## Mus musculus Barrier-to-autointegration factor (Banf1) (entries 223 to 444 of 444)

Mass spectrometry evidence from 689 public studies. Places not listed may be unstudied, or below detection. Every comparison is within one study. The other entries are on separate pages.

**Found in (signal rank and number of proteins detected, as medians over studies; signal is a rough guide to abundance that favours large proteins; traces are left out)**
* J774A.1 cells; rank 1200 of 3200 (2 studies, 290 to 2200)
* bone marrow-derived dendritic cells (Mus musculus with Murine coronavirus); rank 1100 of 2600 (1 study)
* marginal zone B cells; rank 1600 of 4900 (1 study)
* splenic marginal zone B cells; rank 1600 of 4900 (1 study)
* circle of Willis; rank 1400 of 4000 (1 study)
* lymph node T cells; rank 1900 of 7000 (1 study)
* Th17 cells; rank 1200 of 3100 (1 study)
* IMG microglial cells; rank 2000 of 7700 (2 studies, 1300 to 2700)
* liver; rank 1700 of 5300 (58 studies, middle half 1200 to 2300)
* motor cortex; rank 1100 of 2100 (1 study)
* CT26 cells; rank 1100 of 2100 (1 study)
* frontal cortex; rank 1700 of 5400 (2 studies, 1200 to 2300)
* subcutaneous white adipose tissue; rank 1900 of 6900 (2 studies, 660 to 3200)
* embryo head; rank 2000 of 7400 (1 study)
* skeletal muscle fibers; rank 970 of 1700 (2 studies, 900 to 1000)
* brain; rank 1800 of 5700 (30 studies, middle half 1100 to 2600)
* striatum; rank 1900 of 6100 (6 studies, 1200 to 4800)
* kidney; rank 1900 of 6300 (14 studies, middle half 940 to 2400)
* alveolar type 2 cells; rank 1500 of 3700 (1 study)
* Th2 cells; rank 2000 of 7200 (2 studies, 1700 to 2400)
* retina; rank 1500 of 3800 (6 studies, 530 to 5300)
* cerebrospinal fluid; rank 1100 of 1900 (3 studies, 850 to 1100)
* colon epithelial cells; rank 1900 of 5800 (4 studies, 1300 to 3700)
* gastric epithelial cells; rank 1600 of 4400 (1 study)
* skin; rank 1300 of 2600 (4 studies, 210 to 1500)
* hepatoma cells; rank 2300 of 8600 (1 study)
* mammary xenograft tumor (Homo sapiens with Mus musculus); rank 2200 of 8100 (1 study)
* heart left ventricle; rank 1500 of 3500 (2 studies, 610 to 2300)
* superior mesenteric artery; rank 1200 of 2400 (1 study)
* neural retina; rank 2000 of 6200 (2 studies, 600 to 3300)
* sciatic nerve; rank 2000 of 6400 (5 studies, 1500 to 4400)
* dorsal root ganglion macrophages; rank 1100 of 1900 (1 study)
* RIL-175 cells; rank 1100 of 1900 (1 study)
* Purkinje cells; rank 1300 of 2600 (1 study)
* lens fiber cells; rank 1300 of 2400 (1 study)
* leukemia stem cells; rank 2000 of 6100 (2 studies, 1600 to 2500)
* NSC-34 cells; rank 2100 of 6300 (1 study)
* T-cell blasts; rank 1700 of 4100 (1 study)
* primary neurons; rank 2600 of 9200 (1 study)
* B cells; rank 1800 of 4700 (2 studies, 1600 to 2100)
* suprachiasmatic nucleus; rank 1000 of 1500 (1 study)
* astrocytes; rank 2300 of 6800 (2 studies, 220 to 4300)
* kidney cortex; rank 1100 of 1700 (1 study)
* B16-F10 cells; rank 2400 of 7400 (1 study)
* lineage-negative bone marrow cells; rank 1800 of 4000 (1 study)
* reticulocytes; rank 1200 of 2000 (1 study)
* mesangial cells; rank 1700 of 3500 (1 study)
* kidney tubules; rank 2200 of 6100 (2 studies, 2000 to 2400)
* saliva; rank 1500 of 2700 (1 study)
* B16 cells; rank 2200 of 5600 (1 study)
* subcutaneous adipose tissue; rank 2300 of 6200 (2 studies, 1400 to 3200)
* dorsal root ganglion; rank 2700 of 7900 (3 studies, 2100 to 2800)
* hematopoietic stem cells; rank 2200 of 5100 (2 studies, 200 to 4200)
* spinal cord; rank 1900 of 3500 (3 studies, 1300 to 3300)
* right atrium; rank 2400 of 5500 (1 study)
* spleen B cells; rank 2500 of 5900 (2 studies, 1600 to 3400)
* naive CD8+ T cells; rank 2300 of 4700 (2 studies, 2200 to 2300)
* immortalized macrophages; rank 2300 of 4900 (1 study)
* spinal cord neural stem cells; rank 2500 of 5400 (1 study)
* visceral adipose tissue; rank 2700 of 6300 (2 studies, 2300 to 3100)
* diaphragm; rank 2700 of 6100 (1 study)
* KP-1 cells; rank 2100 of 3600 (1 study)
* hippocampal CA pyramidal cell layer; rank 2200 of 3800 (1 study)
* podocytes; rank 2700 of 5500 (2 studies, 2200 to 3200)
* MEF cells; rank 2600 of 5100 (1 study)
* left atrium; rank 2800 of 5500 (1 study)
* cortical astrocytes; rank 3200 of 6500 (1 study)
* liver sinusoidal endothelial cells; rank 3200 of 6500 (1 study)
* CLU177 cells; rank 2800 of 4100 (1 study)
* tenocytes; rank 3700 of 6200 (1 study)
* thalamus; rank 4400 of 8800 (1 study)
* prefrontal cortex; rank 3400 of 5100 (1 study)
* blood myeloid cells; rank 3900 of 6000 (1 study)

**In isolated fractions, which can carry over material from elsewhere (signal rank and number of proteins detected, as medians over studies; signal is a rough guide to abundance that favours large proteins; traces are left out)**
* embryonic stem cells, mitotic chromosomes; rank 13 of 3100 (1 study)
* B16-F10 cells, protein aggregates; rank 22 of 1400 (1 study)
* embryonic stem cells, acid-extracted histones; rank 30 of 1200 (1 study)
* brain, pericentric heterochromatin; rank 82 of 2800 (1 study)
* kidney, nuclear extract; rank 160 of 7200 (1 study)
* testis, extracellular vesicles; rank 42 of 500 (1 study)
* Neuro-2a cells, insoluble fraction; rank 55 of 800 (1 study)
* bone marrow neutrophils, neutrophil extracellular traps; rank 140 of 4600 (1 study)
* prostate dorsolateral lobe, extracellular matrix; rank 75 of 1200 (1 study)
* liver, pericentric heterochromatin; rank 110 of 2100 (1 study)
* RAW264.7 cells, exosomes; rank 69 of 790 (1 study)
* cortical neuron soma, soma; rank 190 of 5800 (1 study)
* cortical neurons, membranes; rank 120 of 1900 (1 study)
* brain, nucleus; rank 160 of 3100 (1 study)
* lung, nuclear extract; rank 250 of 7400 (1 study)
* bone marrow neutrophils, neutrophil extracellular traps (Mus musculus with SFTS virus); rank 190 of 4200 (1 study)
* brain microvessels, microvascular fragments; rank 310 of 9100 (1 study)
* J774 macrophages, light membranes; rank 180 of 3100 (1 study)
* MC3T3-E1 cells, matrix vesicles; rank 130 of 1600 (1 study)
* adipocytes, extracellular vesicles; rank 140 of 1800 (1 study)
* brain endothelial cells, extracellular vesicles; rank 240 of 4900 (1 study)
* cortical neuron neurites, neurites; rank 240 of 4500 (1 study)
* liver, nucleus; rank 200 of 2800 (1 study)
* bone marrow, cytoplasm; rank 360 of 7300 (1 study)
* lung, extracellular vesicles; rank 220 of 2600 (1 study)
* pachytene/diplotene/diakinesis spermatocytes, chromatin; rank 200 of 2000 (1 study)
* liver, nuclear extract; rank 380 of 6500 (1 study)
* K7M2 cells, extracellular vesicles; rank 130 of 700 (1 study)
* gonadal white adipocytes, culture medium; rank 410 of 6900 (1 study)
* MIN6 cells, extracellular vesicles; rank 180 of 1100 (1 study)
* primary hepatocytes, culture medium; rank 300 of 2900 (1 study)
* cultured cancer cell lines, extracellular vesicles; rank 230 of 1400 (1 study)
* forebrain excitatory neurons, nucleus; rank 330 of 2100 (1 study)
* neocortex, polysomes; rank 310 of 2000 (1 study)
* blood plasma, extracellular vesicles; rank 250 of 1200 (2 studies, 48 to 450)
* embryonic stem cells, nucleus; rank 580 of 5400 (2 studies, 210 to 960)
* B16-F1 cells, extracellular vesicles; rank 310 of 1500 (1 study)
* cortical neurons, axons; rank 300 of 1100 (1 study)
* heart, membranes; rank 480 of 2700 (1 study)
* skeletal muscle, myofibrillar fraction; rank 310 of 1100 (1 study)
* brain endothelial cells, culture medium; rank 430 of 2000 (1 study)
* skeletal muscle, insoluble fraction; rank 440 of 1800 (1 study)
* pancreatic cancer cells, culture medium; rank 560 of 2800 (1 study)
* heart, mitochondria; rank 490 of 2000 (1 study)
* brown adipose tissue, mitochondria; rank 720 of 4300 (1 study)
* 9091 pancreatic cancer cells, culture medium; rank 580 of 2700 (1 study)
* embryonic stem cells, chromatin; rank 680 of 3400 (5 studies, 330 to 840)
* mesothelial cells, cytosol; rank 780 of 4200 (1 study)
* inferior colliculus, synaptosome-enriched P2 fraction; rank 840 of 4700 (1 study)
* small intestinal epithelial cells, cytosol; rank 870 of 4900 (1 study)
* brain, extracellular vesicles; rank 780 of 3700 (1 study)
* iKras PDAC cells, OOPS organic phase; rank 650 of 2600 (1 study)
* pluripotent stem cells, chromatin; rank 980 of 5600 (1 study)
* 8661 pancreatic cancer cells, culture medium; rank 690 of 2600 (1 study)
* epiblast stem cells, chromatin; rank 860 of 4000 (1 study)
* MH-S cells, extracellular vesicles; rank 890 of 4300 (1 study)
* cancer-associated fibroblasts, culture medium; rank 820 of 3400 (1 study)
* early differentiated embryonic stem cells, chromatin; rank 910 of 4200 (1 study)
* bone marrow, membranes; rank 1400 of 8900 (1 study)
* liver, membranes; rank 720 of 2400 (1 study)
* pancreas, soluble fraction; rank 930 of 4000 (1 study)
* C2C12 cells, cytoplasm; rank 1200 of 6900 (1 study)
* dermal microvascular endothelial cells, extracellular vesicles; rank 860 of 3300 (1 study)
* spinal cord, insoluble fraction; rank 970 of 3800 (1 study)
* GT1-7 cells, mitochondria; rank 1000 of 3400 (1 study)
* hippocampus, synaptosomes; rank 1400 of 5000 (1 study)
* cerebral cortex, synaptoneurosomes; rank 2400 of 8600 (1 study)

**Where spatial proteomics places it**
* nucleus; liver

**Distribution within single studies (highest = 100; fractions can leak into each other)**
* intestinal crypt (Paneth cell-enriched) 100, intestinal villus 58, intestinal smooth muscle 41
* BV-2 cells 100, microglia 17
* paw skin 100, dorsal root ganglion 43, sciatic nerve 40, dorsal spinal cord 24
* fractions of neural stem cells: nucleus 100, cytosol 18, whole 13
* fractions of 4T1 cells: motile vesicles 100, small extracellular vesicles 38, blebbisomes 33, large extracellular vesicles 26, down to 2800 g pellet 10

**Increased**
* trametinib plus nintedanib (3 days) vs untreated — secreted proteins in concentrated culture supernatant of mouse 9091 pancreatic cancer cells — 2.2-fold (n=3)
* trametinib plus nintedanib (7 days) vs untreated — secreted proteins in concentrated culture supernatant of mouse 9091 pancreatic cancer cells — 3-fold (n=3)
* activated vs naive — primary B cells from mouse lymph nodes — 8.4-fold (n=3)
* anti-IgM (40 h) vs naive — B cells purified from lymph nodes of adult C57BL/6 mice — 2.1-fold (n=3)
* anti-IgM + anti-CD40 (40 h) vs naive — B cells purified from lymph nodes of adult C57BL/6 mice — 2.6-fold (n=3)
* anti-IgM + anti-CD40 + IL-4 (40 h) vs naive — B cells purified from lymph nodes of adult C57BL/6 mice — 1.9-fold (n=3)
* blastocyst vs full-grown oocyte — blastocysts from C57BL/6J female x PWK/PhJ male mice, cultured in vitro from 8-cell embryos vs full-grown oocytes of C57BL/6J female mice — 1.7-fold (n=2)
* neonatal vs normal-hearing adult — cochleae of male BALB/c mice vs cochleae of adult male BALB/c mice — 2.8-fold (n=3)
* CYLD-deficient vs wild-type, day 3 of reprogramming — mouse embryonic fibroblasts and early iPSC colonies during reprogramming with Yamanaka factors — 1.5-fold (n=3)
* CYLD-deficient vs wild-type, day 4 of reprogramming — mouse embryonic fibroblasts and early iPSC colonies during reprogramming with Yamanaka factors — 2.1-fold (n=3)
* day 3 vs day 0 of reprogramming, CYLD-deficient — mouse embryonic fibroblasts and early iPSC colonies during reprogramming with Yamanaka factors — 2.4-fold (n=3)
* Bud23 knockout (Mck-Cre) vs Cre-negative littermate control — hearts of 26-day-old Bud23 fl/fl mice — 2.1-fold (n=3)
* Coxiella burnetii infection vs uninfected — extracellular vesicles from J774 mouse macrophage cultures — 1.6-fold
* unilateral ureteral obstruction vs sham operation — kidney of adult mice — 4.3-fold (n=5)
* CCl4 vs olive oil control — liver of male C57BL/6 mice — 1.3-fold (n=3)
* IL-4 and IL-33 vs untreated — cultured primary mouse mast cells — 1.6-fold (n=4)
* Ndufs4 knockout vs non-targeting control — allograft tumors of mouse melanoma cells grown in C57BL/6 mice — 1.5-fold (n=4)
* valinomycin vs vehicle — mouse NIH-3T3 fibroblasts — 1.7-fold (n=3)
* cycloheximide vs control — mouse NIH/3T3 fibroblasts — 1.6-fold (n=4)
* Mycobacterium abscessus infection vs uninfected — microvesicles isolated from culture medium of mouse RAW 264.7 macrophages — 2-fold (n=3)
* early diplotene vs late pachytene spermatocytes — sorted male germ cells from mouse testis — 1.6-fold (n=3)
* smooth muscle-specific LRP1 knockout vs wild type — superior mesenteric artery of 14-week-old mice — 3-fold (n=4)
* proximal tubule megalin deletion vs Cre-negative control, before cardiac arrest and CPR — 24 h urine collections from adult LRP2(fl/fl);apoE-Cre mice — 2.7-fold (n=2)

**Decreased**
* angiotensin II infusion vs saline — aorta segments of adult male Ldlr-/- mice — 1.6-fold (n=48)
* LPS + IL-4 stimulation vs naive — primary B cells from mouse lymph nodes, activated in culture — 1.7-fold (n=3)
* LPS and IL-4 (24 h) vs naive — CD19+ B cells sorted from lymph nodes of adult C57BL/6 mice — 1.8-fold (n=3)
* 4 weeks vs 1 week of age — brain of C57BL/6J mice — 2.6-fold (n=9)
* CD3/CD28 stimulation for 48 h vs not stimulated, Foxk1 knockout — CD8+ T cells from wild-type mice — 2.2-fold (n=4)
* DSS colitis day 80 vs healthy — decellularized extracellular matrix of colon from mice — 19-fold (n=5)
* ZNG1 mutant vs wild type, both with Beng50 — cultured mouse cells with mutant ZNG1 vs cultured mouse cells with wild-type ZNG1 — 1.8-fold (n=4)
* 2iL to serum/LIF for 3 days vs 2iL — mouse E14Tg2a embryonic stem cells — 1.8-fold (n=3)
* catalytic-mutant LSD1 (A540E/K662A) rescue vs Lsd1 knockout — mouse CCE embryonic stem cells — 1.8-fold (n=4)
* 4 weeks vs 1 week of age — kidney of C57BL/6J mice — 2-fold (n=10)
* HCC recurrence vs no recurrence — distant normal liver tissue of mice with hepatocellular carcinoma — 4-fold (n=7)
* bleomycin vs saline, in Vcan heterozygous mice — lung tissue of mice — 3-fold (n=3)
* tirapazamine-resistant subline (kept in 5 µM tirapazamine) vs parental line — mouse MH22a hepatoma cells — 1.3-fold (n=3)
* postnatal day 10 vs day 5 — oocytes isolated from mouse ovaries — 1.7-fold (n=6)
* 4 weeks vs 1 week of age — spleen of C57BL/6J mice — 1.9-fold (n=10)
* fluvastatin pre-treatment vs none, both LPS + IL-4 in normal medium — splenic B cells from adult C57BL/6J mice — 1.8-fold (n=4)
* cholesterol-free vs normal medium, both LPS + IL-4 — splenic B cells from adult C57BL/6J mice — 1.7-fold (n=4)
* activated (CD11a-positive) vs control (CD11a-negative) CD4+ T cells, in wild-type mice — flow-sorted splenic CD4+ T cells from Plasmodium chabaudi-infected mice at day 6 of infection — 3.4-fold (n=3)
* activated (CD11a-positive) vs control (CD11a-negative) CD4+ T cells, in P2rx7 knockout mice — flow-sorted splenic CD4+ T cells from Plasmodium chabaudi-infected mice at day 6 of infection — 4.1-fold (n=3)
* exercise training vs sedentary — triceps muscle of mice — 2.1-fold (n=5)

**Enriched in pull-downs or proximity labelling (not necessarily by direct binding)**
* anti-beta-catenin pull-down vs IgG control pull-down, in Ikzf1/Ikzf3 knockout cells — BCR-ABL1 transformed mouse pre-B leukemia cells with Ikzf1 and Ikzf3 dual CRISPR knockout, anti-beta-catenin pull-downs vs BCR-ABL1 transformed mouse pre-B leukemia cells with Ikzf1 and Ikzf3 dual CRISPR knockout, anti-IgG control pull-downs — quantified only in KO beta-catenin IP (n=3)
* FUS pull-down vs control pull-down — affinity pull-downs from cultured mouse cells — 3-fold (n=4)
* EdU pulse vs DMSO control, harvested immediately — streptavidin pull-downs of EdU-labelled DNA-bound proteins from murine polyomavirus-infected C57 mouse embryonic fibroblasts — 2-fold (n=5)
* flow-sorted mitotic chromosomes vs mitotic lysate pellet — mitotic lysate pellet of metaphase-arrested mouse E14Tg2a embryonic stem cells — 9.1-fold (n=3)
* EU-labelled vs no-EU control, 6 h of NANOG degradation — EU-RNA click-chemistry pull-downs from mouse embryonic stem cells — quantified only in EU 6 h (n=3)
* ADNP-Avi-3xFLAG pull-down vs untagged control — streptavidin pull-downs from mouse embryonic stem cells — quantified only in ADNP bait (n=3)
* ADNP-3xFLAG-V5 pull-down vs untagged parental control — tag pull-downs from mouse embryonic stem cells — 2.3-fold (n=3)
* HDAC6 pull-down in wild-type vs HDAC6 knockout cells, both treated with cytochalasin D — anti-HDAC6 pull-downs from mouse fibroblast cells — 2.4-fold (n=3)
* HDAC6 pull-down in wild-type vs HDAC6 knockout cells, both unstressed — anti-HDAC6 pull-downs from mouse fibroblast cells — 2-fold (n=3)
* PSD95 intrabody-TurboID vs control TurboID, wild-type mice, 1 month — biotinylated proteins captured from hippocampal CA1 pyramidal neurons of mice — quantified only in WT 1m PSD95 (n=4)
* double-stranded ISD vs single-stranded ISD DNA — nucleic acid affinity pull-downs from lysates of mouse RAW 264.7 macrophages — 3.1-fold (n=4)
* 5' cap1 ssRNA vs 5' hydroxyl ssRNA — nucleic acid affinity pull-downs from lysates of mouse RAW 264.7 macrophages — 4-fold (n=4)
* VCAM1 co-IP vs control IgG co-IP — anti-VCAM1 and control IgG co-immunoprecipitations from hippocampal synaptosomes of mice — 3.5-fold (n=4)

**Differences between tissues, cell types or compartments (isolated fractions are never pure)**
* MoVes vs small EVs — extracellular vesicles from mouse 4T1 breast cancer cells — 2.9-fold higher (n=3)
* MoVes vs large EVs — extracellular vesicles from mouse 4T1 breast cancer cells — 3.2-fold higher (n=3)
* brain capillary fraction vs whole brain lysate — Mus musculus — 3.3-fold higher (n=4)
* isolated brain endothelial cells vs full brain tissue — Mus musculus — 3.6-fold higher (n=4)
* cerebellum vs hippocampus, males — Mus musculus synaptic membranes — 3-fold higher (n=4)
* dentate gyrus granule cells vs CA pyramidal cells — Mus musculus — 4-fold higher (n=2)
* dorsal spinal cord vs dorsal root ganglia — Mus musculus — 1.7-fold lower (n=6)
* RFP-positive vs reporter-negative cells — FACS-sorted cells from mouse embryonic stem cell-derived gastruloids — 1.6-fold lower (n=3)
* crypt region (Paneth cell-enriched) vs villi — laser-capture microdissected regions of mouse small intestine — 1.7-fold higher (n=3)
* crypt region (Paneth cell-enriched) vs smooth muscle — laser-capture microdissected regions of mouse small intestine — 2.6-fold higher (n=3)
* kidney vs liver, ZT4 — Mus musculus nuclear extract — 2.5-fold higher (n=3)
* nucleus vs whole cell input — mouse neural stem cells — 7.6-fold higher (n=4)
* nucleus vs cytosol — mouse neural stem cells — 5.5-fold higher (n=4)
* sorted mast cells vs total peritoneal exudate cells — Mus musculus — 2.1-fold higher (n=6)
* pDC vs cDC1 — Mus musculus — 3.9-fold lower (n=4)
* pDC vs cDC2 — Mus musculus — 4.7-fold higher (n=4)
* podocytes vs endothelial cells — Mus musculus — 3.1-fold lower (n=5)
* TIS vs parental cell lysate — Mus musculus T-cell blasts — quantified only in CD4 T cells (n=3)
* exosomes vs parental cell lysate — Mus musculus T-cell blasts — 2.9-fold lower (n=3)

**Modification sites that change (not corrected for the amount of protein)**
* T2 and/or T3 phosphorylation (O54962): 32 °C vs 37 °C, both in 350 mOsm/l medium — quiescent primary lung fibroblasts from mice, grown to confluence in culture — 2.2-fold lower (n=2)